# proteasome regulatory non-ATP-ase subunit 5 (Tb927.10.1550) in Trypanosoma brucei

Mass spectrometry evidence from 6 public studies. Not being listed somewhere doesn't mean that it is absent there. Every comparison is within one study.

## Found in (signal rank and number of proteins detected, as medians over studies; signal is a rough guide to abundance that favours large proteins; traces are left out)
cultured cells  #650 of 3700 (4 studies, 260 to 840)
bloodstream form  #890 of 3900 (1 study)

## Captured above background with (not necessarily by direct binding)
anti-GFP pull-downs from cryomilled Trypanosoma brucei cells | TbVPS23 pull-down vs untagged control pull-down | 2.6-fold (n=2)